# RNA pseudouridine synthase 2, chloroplastic (At1g76050), Arabidopsis thaliana

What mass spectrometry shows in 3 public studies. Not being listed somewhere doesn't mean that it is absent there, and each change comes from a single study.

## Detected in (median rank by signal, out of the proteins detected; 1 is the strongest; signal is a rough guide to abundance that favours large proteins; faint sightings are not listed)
whole plant	no. 4800 of 7700 (2 studies, 3400 to 6300)

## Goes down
carbon starvation vs control with carbon, in atg5 knockout, in Arabidopsis thaliana plants: 1.7× (n=4)

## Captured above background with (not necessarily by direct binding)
YFP-RH3 pull-down vs untransformed control, Pst DC3000 (HopZ1a) inoculated, in anti-GFP pull-downs from leaves of adult Arabidopsis thaliana plants inoculated with Pseudomonas syringae pv. tomato DC3000 (HopZ1a): quantified only in RH3 HopZ1a (n=3)